**Os05g0557200 Os05g0557200 protein, Oryza sativa**

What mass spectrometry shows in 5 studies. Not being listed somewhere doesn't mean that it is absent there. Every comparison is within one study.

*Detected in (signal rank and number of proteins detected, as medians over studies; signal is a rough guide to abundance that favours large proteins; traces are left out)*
  seed; no. 680 of 6000 (1 study)
  seedling; no. 1800 of 4200 (1 study)
  shoot (Oryza sativa with Rhizoctonia solani); no. 2100 of 4300 (1 study)
  shoot; no. 2500 of 4300 (1 study)
  leaf; no. 3300 of 7500 (3 studies, 2100 to 3900)

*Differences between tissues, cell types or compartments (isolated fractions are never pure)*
  seed vs leaf [Oryza sativa]: 4.8× higher (n=3)